pal Peptidoglycan-associated protein, Vibrio parahaemolyticus

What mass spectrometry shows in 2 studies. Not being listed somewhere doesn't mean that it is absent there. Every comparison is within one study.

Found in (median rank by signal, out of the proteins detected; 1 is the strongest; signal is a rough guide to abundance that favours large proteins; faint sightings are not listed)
  cultured cells [rank 170 of 2200 (1 study)]
  biofilm [rank 170 of 1600 (1 study)]

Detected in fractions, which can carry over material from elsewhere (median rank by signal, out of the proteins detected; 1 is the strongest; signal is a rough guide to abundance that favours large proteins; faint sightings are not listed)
  cultured cells, culture medium [rank 200 of 790 (1 study)]